Me3 (NADP-dependent malic enzyme, mitochondrial), Mus musculus

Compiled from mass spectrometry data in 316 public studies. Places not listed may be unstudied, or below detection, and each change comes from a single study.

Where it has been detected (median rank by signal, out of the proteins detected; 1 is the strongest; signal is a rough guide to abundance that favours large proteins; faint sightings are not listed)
  left atrium  no. 420 of 5300 (2 studies, 370 to 460)
  heart infarct border zone  no. 320 of 2900 (1 study)
  left ventricle  no. 410 of 4700 (6 studies, 300 to 840)
  thalamus  no. 690 of 8800 (1 study)
  right atrium  no. 580 of 5500 (2 studies, 460 to 700)
  prefrontal cortex  no. 600 of 5600 (4 studies, 300 to 1200)
  rectus femoris muscle  no. 430 of 2700 (1 study)
  right ventricle  no. 570 of 4800 (4 studies, 390 to 780)
  cardiomyocytes  no. 330 of 1600 (4 studies, 240 to 510)
  heart left ventricle  no. 450 of 2900 (7 studies, 220 to 1300)
  heart  no. 550 of 3400 (37 studies, middle half 410 to 650)
  cortex  no. 610 of 4200 (3 studies, 430 to 1100)
  striatum  no. 690 of 4900 (10 studies, middle half 420 to 950)
  cultured hippocampal neurons  no. 690 of 4400 (1 study)
  diaphragm  no. 820 of 6100 (1 study)
  medial prefrontal cortex  no. 600 of 2400 (1 study)
  muscle  no. 750 of 3500 (2 studies, 610 to 890)
  cerebral cortex  no. 880 of 4800 (14 studies, middle half 520 to 1100)
  mixed forebrain culture  no. 760 of 3300 (1 study)
  hippocampus  no. 860 of 4200 (45 studies, middle half 640 to 1100)
  nucleus accumbens  no. 610 of 1900 (3 studies, 480 to 910)
  brain  no. 950 of 4400 (43 studies, middle half 640 to 1200)
  soleus muscle  no. 950 of 4200 (7 studies, 360 to 1100)
  kidney tubules  no. 1200 of 6100 (2 studies, 1000 to 1400)
  corpus callosum  no. 1100 of 5100 (2 studies, 520 to 1700)
  triceps brachii muscle  no. 710 of 2000 (1 study)
  kidney cortex  no. 660 of 1700 (1 study)
  extensor digitorum longus muscle  no. 950 of 3400 (2 studies, 880 to 1000)
  midbrain  no. 1200 of 5100 (1 study)
  skeletal muscle fibers  no. 740 of 1800 (1 study)
  tibialis anterior muscle  no. 780 of 2000 (3 studies, 750 to 1100)
  frontal cortex  no. 1200 of 4200 (3 studies, 710 to 1400)
  brown adipose tissue  no. 1100 of 3800 (12 studies, middle half 910 to 1400)
  kidney  no. 1300 of 5100 (27 studies, middle half 1100 to 1700)
  gastrocnemius muscle  no. 1100 of 3400 (5 studies, 430 to 1200)
  skeletal muscle  no. 1100 of 3300 (13 studies, middle half 720 to 1400)
  primary neurons  no. 1900 of 9200 (1 study)
  Purkinje cells  no. 1100 of 2600 (1 study)
  olfactory bulb  no. 1300 of 3600 (3 studies, 740 to 1300)
  ventral tegmental area  no. 1200 of 3200 (1 study)
  cerebellum  no. 1400 of 4500 (10 studies, middle half 1100 to 2100)
  hippocampal CA pyramidal cell layer  no. 1300 of 3800 (1 study)
  spinal cord  no. 1200 of 3300 (5 studies, 1100 to 1900)
  hypothalamus  no. 1700 of 6200 (4 studies, 1300 to 2300)
  reticulocytes  no. 980 of 1900 (1 study)
  quadriceps muscle  no. 1200 of 3100 (3 studies, 800 to 2000)
  adipose tissue  no. 1800 of 6500 (1 study)
  muscle-tendon junction  no. 1300 of 3400 (1 study)
  caudate putamen  no. 880 of 1500 (1 study)
  cortico-hippocampal neurons  no. 1400 of 3800 (1 study)
  tendon  no. 1500 of 3600 (1 study)
  submandibular gland  no. 1600 of 3900 (1 study)
  ovary  no. 2200 of 7900 (1 study)
  dentate gyrus  no. 1600 of 3800 (2 studies, 1400 to 1700)
  forebrain  no. 1800 of 4700 (2 studies, 1200 to 2400)
  forebrain excitatory neurons  no. 1900 of 4700 (1 study)
  dentate gyrus granule cell layer  no. 1700 of 3700 (1 study)
  cerebral microvessels  no. 1300 of 2300 (1 study)
  motor cortex  no. 1300 of 2100 (1 study)
  brainstem  no. 1800 of 3300 (1 study)
  aortic root  no. 1500 of 2400 (1 study)
  brain endothelial cells  no. 2100 of 4300 (5 studies, 1200 to 2900)
  stomach  no. 2800 of 7700 (3 studies, 1900 to 5500)
  thoracic aorta  no. 3000 of 7900 (1 study)
  glomeruli  no. 3500 of 9700 (1 study)
  gastric epithelial cells  no. 2400 of 4400 (1 study)
  microglia  no. 2900 of 6400 (2 studies, 1600 to 4200)
  sublingual gland  no. 2300 of 3900 (1 study)
  glomerulus  no. 2700 of 5100 (2 studies, 1400 to 4100)
  podocytes  no. 3300 of 7400 (1 study)
  inhibitory forebrain neurons  no. 2500 of 3800 (1 study)
  visceral adipose tissue  no. 3900 of 8700 (1 study)
  circle of Willis  no. 2700 of 4000 (1 study)
  retina  no. 3600 of 6700 (2 studies, 3000 to 4300)
  subcutaneous adipose tissue  no. 4200 of 8700 (1 study)
  cortical astrocytes  no. 3700 of 6500 (1 study)
  pancreatic epithelial cells  no. 3500 of 5400 (1 study)
  hippocampal neurons  no. 4100 of 7300 (2 studies, 3900 to 4300)
  astrocytes  no. 4100 of 6800 (2 studies, 3000 to 5100)
  kidney glomerulus  no. 5200 of 8800 (1 study)
  hippocampal graft (Homo sapiens with Mus musculus)  no. 4900 of 7600 (1 study)
  lung  no. 4900 of 7000 (5 studies, 1600 to 6100)
  large intestine  no. 5100 of 7300 (1 study)
  dorsal root ganglion  no. 5400 of 7900 (3 studies, 3200 to 6600)

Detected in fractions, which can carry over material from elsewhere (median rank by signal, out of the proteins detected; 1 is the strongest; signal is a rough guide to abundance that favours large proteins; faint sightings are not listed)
  brown adipose tissue, mitochondria  no. 280 of 4300 (1 study)
  striatum synaptosomes, synaptosomes  no. 250 of 2500 (1 study)
  gastrocnemius muscle, soluble fraction  no. 330 of 4300 (1 study)
  heart left ventricle, soluble fraction  no. 320 of 3800 (1 study)
  heart, mitochondria  no. 230 of 1400 (7 studies, 200 to 560)
  brain, synaptoneurosomes  no. 410 of 4300 (1 study)
  cerebral cortex, synaptoneurosomes  no. 480 of 5500 (2 studies, 390 to 560)
  cerebral cortex, synaptosomes  no. 520 of 6400 (2 studies, 470 to 580)
  kidney tubular epithelial cells, mitochondria  no. 270 of 1400 (1 study)
  skeletal muscle, cytosol  no. 290 of 1500 (1 study)
  brain, mitochondria  no. 380 of 2400 (3 studies, 220 to 450)
  skeletal muscle, mitochondria  no. 250 of 1000 (1 study)
  hippocampus, FACS-sorted mossy fiber synaptosomes  no. 380 of 2400 (1 study)
  heart, membranes  no. 500 of 3800 (2 studies, 470 to 530)
  brain, membranes  no. 520 of 3900 (3 studies, 92 to 540)
  brain, synaptic vesicles  no. 510 of 3100 (1 study)
  hippocampus, synaptosomes  no. 650 of 4800 (5 studies, 150 to 860)
  synaptosomes  no. 540 of 3000 (1 study)
  striatum, synaptic membranes  no. 560 of 3000 (1 study)
  striatum, synaptosomes  no. 940 of 7800 (1 study)
  heart, decellularized extracellular matrix  no. 560 of 2600 (1 study)
  frontal cortex, synaptosomes  no. 670 of 2800 (1 study)
  hippocampus, cytosol  no. 1400 of 7800 (1 study)
  cerebral cortex, cytosol  no. 1700 of 8200 (1 study)
  cortical neuron soma, soma  no. 1500 of 5800 (1 study)
  mesothelial cells, membranes  no. 1600 of 6000 (1 study)

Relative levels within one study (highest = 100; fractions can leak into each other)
  right ventricle 100, left ventricle 91, left atrium 60, right atrium 37
  brain 100, kidney 76, liver 29
  kidney 100
  brain 100, kidney 68, liver 26
  heart 100, brain 71, skeletal muscle 43, kidney 20, down to gonadal adipose tissue 2
  dorsal spinal cord 100, sciatic nerve 32, dorsal root ganglion 19
  fractions of 4T1 cells: motile vesicles 100, blebbisomes 86, 2800 g pellet 37, large extracellular vesicles 8

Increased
  4 weeks vs 1 week of age [brain of C57BL/6J mice]: 4x (n=9)
  4 weeks vs 1 week of age [kidney of C57BL/6J mice]: 1.9x (n=10)
  32 °C vs 37 °C, both in 350 mOsm/l medium [quiescent primary lung fibroblasts from mice, grown to confluence in culture]: 1.6x (n=2)
  Ndufs4 knockout vs non-targeting control [allograft tumors of mouse melanoma cells grown in C57BL/6 mice]: 1.7x (n=4)
  beta-cell Vps41 knockout vs floxed control [pancreatic islets of female mice]: quantified only in Knockout (n=3)
  overfeeding-induced obesity vs ad libitum obesity [conditioned medium from ex vivo cultured perigonadal adipose tissue of adult male C57BL/6J mice]: 6x (n=5)
  Mfn2 knockout vs control, at 8 weeks [YFP-high sorted Purkinje neurons of mice]: 2.3x (n=3)
  Ube2h conditional knockout (Vav1-Cre) vs wild type [sorted blood reticulocytes of mice]: 2.4x (n=3)
  cold (5 °C) vs thermoneutral (30 °C), 3 weeks [subcutaneous white adipose tissue of male C57BL/6J mice]: 3x (n=5)

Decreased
  aged vs postnatal day 25 [brain of mice]: 3.1x (n=3)
  Bud23 knockout (Mck-Cre) vs Cre-negative littermate control [hearts of 26-day-old Bud23 fl/fl mice]: 1.9x (n=3)
  unilateral ureteral obstruction vs sham operation [kidney of adult mice]: 3.4x (n=5)
  Pkp2 conditional knockout vs control [right ventricle of mice]: 1.6x (n=5)
  glutamatergic neuron-specific Fbxo7 knockout vs wild type [synaptic membrane fraction from striatum of mice]: 1.6x (n=3)
  smooth muscle-specific LRP1 knockout vs wild type [superior mesenteric artery of 14-week-old mice]: quantified only in wild type (n=4)

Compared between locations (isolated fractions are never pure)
  MoVes vs large EVs [extracellular vesicles from mouse 4T1 breast cancer cells]: 11x higher (n=3)
  isolated brain endothelial cells vs full brain tissue [Mus musculus]: 5.3x lower (n=4)
  cerebellum vs hippocampus, males [Mus musculus synaptic membranes]: 2.8x lower (n=4)
  cerebellum vs frontal cortex [Mus musculus]: 1.8x lower (n=8)
  dorsal spinal cord vs dorsal root ganglia [Mus musculus]: 5.2x higher (n=6)
  kidney vs brain [Mus musculus]: 1.3x lower (n=2)
  kidney vs brain [Mus musculus]: 1.5x lower (n=2)
  kidney vs liver, ZT7 [Mus musculus nuclear extract]: quantified only in Kidney ZT7 (n=3)
  kidney vs liver, ZT10 [Mus musculus nuclear extract]: quantified only in Kidney ZT10 (n=3)
  left atrium vs left ventricle [heart tissue of mice]: 1.5x lower (n=3)
  liver vs brain [Mus musculus]: 3.5x lower (n=2)
  liver vs brain [Mus musculus]: 3.9x lower (n=2)
  lung vs kidney [Mus musculus]: quantified only in kidney (n=3)
  right atrium vs right ventricle [heart tissue of mice]: 2.6x lower (n=3)